# Equus caballus U2AF1, U2 small nuclear RNA auxiliary factor 1

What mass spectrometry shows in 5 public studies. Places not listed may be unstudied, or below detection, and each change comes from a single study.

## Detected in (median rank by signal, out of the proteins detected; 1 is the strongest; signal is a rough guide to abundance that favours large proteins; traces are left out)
endometrium	no. 570 of 2000 (1 study)
myofibroblasts	no. 980 of 3200 (1 study)
articular cartilage	no. 1100 of 3000 (1 study)
superficial digital flexor tendon	no. 2700 of 4600 (1 study)
left ventricle	no. 3000 of 4500 (1 study)
right ventricle	no. 3100 of 4600 (1 study)
right atrium	no. 3300 of 4800 (1 study)